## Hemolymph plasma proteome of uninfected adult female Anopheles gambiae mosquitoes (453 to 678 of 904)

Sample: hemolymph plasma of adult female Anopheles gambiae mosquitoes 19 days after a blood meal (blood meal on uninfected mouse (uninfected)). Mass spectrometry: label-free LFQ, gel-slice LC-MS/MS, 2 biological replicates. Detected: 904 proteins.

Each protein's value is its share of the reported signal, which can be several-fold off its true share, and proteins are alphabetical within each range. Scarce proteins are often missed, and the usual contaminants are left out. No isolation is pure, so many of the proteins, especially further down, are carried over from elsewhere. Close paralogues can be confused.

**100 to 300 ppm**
  AGAP000010 – ethanolamine kinase
  AGAP000300 – Bifunctional pyrimidine biosynthesis protein (PyrABCN)
  AGAP000325 – lysyl-tRNA synthetase, class II
  AGAP000412 – unspecified product
  AGAP000481 – cyanogenic beta-glucosidase
  AGAP000616 – 26S proteasome regulatory subunit T5
  AGAP000720 – neuronal cell adhesion molecule
  AGAP001325 – peroxiredoxin 5, atypical 2-Cys peroxiredoxin
  AGAP001384 – protein kinase A
  AGAP001419 – unspecified product
  AGAP001606 – 5-oxoprolinase (ATP-hydrolysing)
  AGAP001700 – translational activator GCN1
  AGAP001951 – butyryl-CoA dehydrogenase
  AGAP002137 – unspecified product
  AGAP002192 – isocitrate dehydrogenase (NAD+)
  AGAP002481 – 26S proteasome 26S non-ATPase subunit N1
  AGAP002721 – Tryptophan 2,3-dioxygenase
  AGAP002761 – 3-methylcrotonyl-CoA carboxylase beta subunit
  AGAP002879 – cathepsin F
  AGAP003106 – neprilysin, neutral endopeptidase 4
  AGAP003215 – 26S proteasome regulatory subunit T2
  AGAP003397 – Similar to ATP-dependent RNA helicase dbp5
  AGAP003515 – unspecified product
  AGAP003768 – 40S ribosomal protein S2
  AGAP004055 – 2-oxoglutarate dehydrogenase E2 component (dihydrolipoamide succinyltransferas
  AGAP004096 – Serine/threonine-protein phosphatase 2A 56 kDa regulatory subunit epsilon
  AGAP004146 – Ras-related protein Rab-1A
  AGAP004151 – protein phosphatase 5
  AGAP004158 – unspecified product
  AGAP004318 – CLIP-domain serine protease
  AGAP004335 – filamin
  AGAP004422 – 60S ribosomal protein L19
  AGAP004502 – Serine/threonine-protein phosphatase 2A 55 kDa regulatory subunit B alpha isoform
  AGAP004677 – methylenetetrahydrofolate dehydrogenase(NAD+) / 5,10-methenyltetrahydrofolate
  AGAP004993 – laminin subunit alpha
  AGAP005306 – calcium/calmodulin-dependent protein kinase I
  AGAP005381 – hexosaminidase
  AGAP005427 – 60S ribosomal protein L28
  AGAP005434 – vitellogenic carboxypeptidase-like protein
  AGAP005462 – unspecified product
  AGAP005581 – 3-hydroxyisobutyrate dehydrogenase
  AGAP005929 – pyridoxine kinase
  AGAP005962 – unspecified product
  AGAP006220 – aldehyde oxidase
  AGAP006715 – serine/threonine-protein kinase OSR1/STK39
  AGAP006780 – isovaleryl-CoA dehydrogenase
  AGAP006904 – matrix metalloprotease 1
  AGAP007043 – unspecified product
  AGAP007125 – glutamate-rich WD repeat-containing protein 1
  AGAP007549 – unspecified product
  AGAP008193 – Nidogen (entactin)
  AGAP008225 – trehalose 6-phosphate phosphatase
  AGAP008297 – leucyl-tRNA synthetase
  AGAP008345 – methionyl aminopeptidase
  AGAP008516 – nicotinate phosphoribosyltransferase
  AGAP008582 – Alpha-mannosidase
  AGAP008965 – maltase
  AGAP009082 – Probable 26S proteasome non-ATPase regulatory subunit 3
  AGAP009106 – CBM39 domain-containing protein
  AGAP009310 – peptide chain release factor subunit 3
  AGAP009348 – unspecified product
  AGAP009591 – formyltetrahydrofolate dehydrogenase
  AGAP009672 – unspecified product
  AGAP009783 – short/branched chain acyl-CoA dehydrogenase
  AGAP009998 – 40S ribosomal protein S11
  AGAP010917 – carboxylesterase
  AGAP010971 – tubulin alpha
  AGAP011133 – Inosine-5-monophosphate dehydrogenase
  AGAP011182 – unspecified product
  AGAP011183 – unspecified product
  AGAP011204 – aubergine
  AGAP011329 – acetyl-CoA C-acetyltransferase
  AGAP011706 – 60S ribosomal protein L27a
  AGAP011723 – mannose-1-phosphate guanylyltransferase
  AGAP011797 – unspecified product
  AGAP011828 – Cathepsin L
  AGAP012014 – ADP-ribosylation factor 1
  AGAP012379 – Bis(5-adenosyl)-triphosphatase
  AGAP012590 – MutT domain protein-like protein
  AGAP012703 – takeout 2
  AGAP012885 – Histone H4
  AGAP029760 – Clustered mitochondria protein homolog

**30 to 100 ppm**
  AGAP000385 – unspecified product
  AGAP000399 – squid
  AGAP000403 – unspecified product
  AGAP000558 – mannosyl-oligosaccharide alpha-1,2-mannosidase
  AGAP000735 – histidyl-tRNA synthetase
  AGAP000806 – Angiopoietin-like 1
  AGAP000973 – neutral ceramidase
  AGAP001026 – carboxypeptidase A
  AGAP001127 – P37NB protein
  AGAP001256 – 3-phosphoadenosine 5-phosphosulfate synthase
  AGAP001318 – acetyl-CoA C-acetyltransferase
  AGAP001319 – 5-nucleotidase domain-containing protein 1
  AGAP001407 – 26S proteasome regulatory subunit T4
  AGAP001459 – 60S ribosomal protein L17
  AGAP001473 – propionyl-CoA synthetase
  AGAP001497 – Alpha-actinin, sarcomeric
  AGAP001512 – glutamate--cysteine ligase catalytic subunit
  AGAP001600 – Ser/Thr protein phosphatase/nucleotidase
  AGAP001759 – protein transport protein SEC23
  AGAP001791 – unspecified product
  AGAP001930 – heterogeneous nuclear ribonucleoprotein 27C
  AGAP001942 – unspecified product
  AGAP001957 – phosphatidylinositol transfer protein, beta
  AGAP002061 – 26S proteasome 26S non-ATPase subunit N7
  AGAP002270 – CLIP-domain serine protease
  AGAP002284 – peptide alpha-N-acetyltransferase
  AGAP002422 – CLIP-domain serine protease
  AGAP002468 – 60S ribosomal protein L26
  AGAP002518 – delta-1-pyrroline-5-carboxylate synthetase
  AGAP002541 – unspecified product
  AGAP002667 – Translationally-controlled tumor protein homolog
  AGAP002731 – protein prenyltransferase alpha subunit repeat containing protein 1
  AGAP003030 – Pyruvate dehydrogenase E1 component subunit alpha
  AGAP003047 – ATP-dependent RNA helicase
  AGAP003097 – yellow protein
  AGAP003099 – hydroxypyruvate isomerase
  AGAP003136 – 2-oxoisovalerate dehydrogenase E1 component, alpha subunit
  AGAP003490 – alanine-glyoxylate aminotransferase
  AGAP003517 – phenylalanyl-tRNA synthetase beta chain
  AGAP003571 – threonine dehydratase
  AGAP003686 – Peptidase S1 domain-containing protein
  AGAP003721 – annexin B10B
  AGAP003742 – regulator of chromosome condensation
  AGAP003904 – AIF-like mitochondrial oxidoreductase (Nfrl)
  AGAP004164 – glutathione S-transferase delta class 1
  AGAP004175 – uridine monophosphate synthetase
  AGAP004311 – phosphopantothenate-cysteine ligase
  AGAP004317 – CLIP-domain serine protease
  AGAP004352 – succinyl-CoA synthetase beta subunit
  AGAP004376 – aldose 1-epimerase
  AGAP004418 – unspecified product
  AGAP004725 – Eukaryotic translation initiation factor 3 subunit C
  AGAP004940 – unspecified product
  AGAP005009 – Pyrroline-5-carboxylate reductase
  AGAP005061 – 40S ribosomal protein S9
  AGAP005110 – unspecified product
  AGAP005122 – UBX domain-containing protein 1
  AGAP005129 – 5-methylthioadenosine phosphorylase
  AGAP005282 – guanine deaminase
  AGAP005325 – unspecified product
  AGAP005372 – carboxylesterase beta esterase
  AGAP005423 – 26S proteasome alpha 4 subunit
  AGAP005531 – programmed cell death 6-interacting protein
  AGAP005535 – 26S proteasome 26S non-ATPase subunit N5
  AGAP005712 – phenylalanine-4-hydroxylase
  AGAP006130 – Eukaryotic translation initiation factor 3 subunit L
  AGAP006139 – vacuolar protein sorting 26
  AGAP006141 – Capping protein (actin filament) muscle Z-line, alpha 1
  AGAP006186 – Calcium-transporting ATPase sarcoplasmic/endoplasmic reticulum type
  AGAP006193 – unspecified product
  AGAP006225 – aldehyde oxidase
  AGAP006569 – acetyl-CoA synthetase
  AGAP006607 – Eukaryotic translation initiation factor 3 subunit I
  AGAP006743 – unspecified product
  AGAP006783 – GDPmannose 4,6-dehydratase
  AGAP006901 – unspecified product
  AGAP006942 – Importin-4
  AGAP006944 – Eukaryotic translation initiation factor 3 subunit E
  AGAP006952 – tRNA threonylcarbamoyladenosine biosynthesis protein KAE1
  AGAP006996 – mitochondrial translation elongation factor TU
  AGAP007218 – eukaryotic translation initiation factor 2, subunit 2 beta
  AGAP007400 – unspecified product
  AGAP007505 – vitellogenic carboxypeptidase-like protein
  AGAP007523 – myosin heavy chain
  AGAP007683 – vacuolar protein sorting 35
  AGAP007779 – unspecified product
  AGAP007784 – unspecified product
  AGAP007860 – unspecified product
  AGAP007891 – Methionyl-tRNA synthetase
  AGAP008252 – Thioredox_DsbH domain-containing protein
  AGAP008336 – Protein phosphatase methylesterase 1
  AGAP008366 – thioester-containing protein 2
  AGAP008502 – L-xylulose reductase
  AGAP008704 – Juvenile hormone-inducible protein
  AGAP008783 – Arginase
  AGAP008803 – unspecified product
  AGAP008952 – lupus La protein
  AGAP009075 – ATP-dependent RNA helicase UAP56/SUB2
  AGAP009135 – ATP-dependent RNA helicase DDX6/DHH1
  AGAP009213 – serine protease inhibitor (serpin) 16
  AGAP009217 – CLIP-domain serine protease
  AGAP009225 – Dimeric dihydrodiol dehydrogenase
  AGAP009255 – Sorting nexin-2
  AGAP009347 – FK506-binding protein 4/5
  AGAP009486 – V-type H+-transporting ATPase 54 kD subunit
  AGAP009610 – glyoxylate/hydroxypyruvate reductase
  AGAP009648 – 2-oxo-4-hydroxy-4-carboxy-5-ureidoimidazoline decarboxylase
  AGAP009844 – CLIP-domain serine protease
  AGAP009970 – Cullin-associated NEDD8-dissociated protein 1
  AGAP010130 – 3,2-trans-enoyl-CoA isomerase mitochondrial
  AGAP010172 – protein phosphatase 2 (formerly 2A), catalytic subunit
  AGAP010228 – 3-methylcrotonyl-CoA carboxylase alpha subunit
  AGAP010267 – glutaminyl-tRNA synthetase
  AGAP010531 – fibrinogen-related protein 7
  AGAP010711 – exportin-2
  AGAP010723 – DUF89 domain-containing protein
  AGAP010816 – thioester-containing protein 3
  AGAP010933 – 40S ribosomal protein S19
  AGAP011060 – calcium binding protein 39
  AGAP011322 – fibulin 2
  AGAP011478 – unspecified product
  AGAP011551 – protein transport protein SEC31
  AGAP011644 – inositol-1,4,5-trisphosphate 5-phosphatase
  AGAP011687 – 60S ribosomal protein L27
  AGAP011729 – Nonspecific nucleoside hydrolase
  AGAP011750 – alpha-N-acetylglucosaminidase
  AGAP011814 – guanine nucleotide binding protein (G protein), beta polypeptide 1-like
  AGAP011824 – thioredoxin peroxidase 4
  AGAP011833 – enoyl-CoA hydratase
  AGAP011896 – 60S ribosomal protein L31
  AGAP012100 – 40S ribosomal protein S26
  AGAP012140 – Eukaryotic translation initiation factor 3 subunit B
  AGAP012283 – cysteinyl-tRNA synthetase
  AGAP012304 – Muscular protein 20
  AGAP012307 – Spondin-1
  AGAP013109 – unspecified product
  AGAP013221 – unspecified product
  AGAP013478 – glyoxylate/hydroxypyruvate reductase
  AGAP028024 – CHK domain-containing protein
  AGAP028164 – unspecified product
  AGAP029733 – Aldo_ket_red domain-containing protein
  AGAP029826 – Tox-SGS domain-containing protein
  AGAP029827 – unspecified product
  AGAP029978 – unspecified product